== Trypanosoma cruzi C4B63_42g63 (Adenosine kinase) ==

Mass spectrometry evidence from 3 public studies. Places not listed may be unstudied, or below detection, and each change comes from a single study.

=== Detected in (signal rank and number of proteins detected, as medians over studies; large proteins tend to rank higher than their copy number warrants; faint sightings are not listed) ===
* cultured cells [rank 290 of 3200 (1 study)]
* cultured cells (Trypanosoma cruzi with Rattus norvegicus) [rank 580 of 3100 (1 study)]
* trypomastigotes [rank 620 of 2300 (1 study)]

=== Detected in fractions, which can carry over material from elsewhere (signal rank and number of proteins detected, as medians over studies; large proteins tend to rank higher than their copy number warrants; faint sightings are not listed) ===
* cultured cells, soluble fraction [rank 560 of 2000 (1 study)]

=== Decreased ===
* Trypanosoma cruzi Sylvio X10 metacyclic trypomastigotes purified from culture vs Trypanosoma cruzi Sylvio X10 epimastigotes from axenic culture | metacyclic trypomastigotes vs epimastigotes | 1.5-fold (n=4)
* Trypanosoma cruzi Sylvio X10 amastigotes purified from infected H9-C2 cardiomyocyte cultures vs Trypanosoma cruzi Sylvio X10 epimastigotes from axenic culture | amastigotes vs epimastigotes | 1.6-fold (n=4)